# Kat6a Histone acetyltransferase KAT6A in Rattus norvegicus [Q5TKR9]

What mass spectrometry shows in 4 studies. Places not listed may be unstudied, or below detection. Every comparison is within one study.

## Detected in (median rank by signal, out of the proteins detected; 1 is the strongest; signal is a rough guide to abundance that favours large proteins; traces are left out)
* R28 cells [rank 2600 of 4200 (1 study)]
* INS-1 cells [rank 3300 of 5000 (1 study)]
* NR8383 cells [rank 4200 of 6000 (1 study)]
* INS-1E cells [rank 6200 of 10000 (1 study)]

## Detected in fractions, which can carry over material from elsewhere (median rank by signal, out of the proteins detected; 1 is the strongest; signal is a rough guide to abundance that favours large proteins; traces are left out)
* INS-1E cells, nucleus [rank 1900 of 9300 (1 study)]

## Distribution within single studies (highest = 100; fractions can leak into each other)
* fractions of INS-1E cells: nucleus 100, whole 9, membranes 8

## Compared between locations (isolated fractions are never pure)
* nucleus vs total lysate [Rattus norvegicus INS-1E cells]: 11-fold higher (n=3)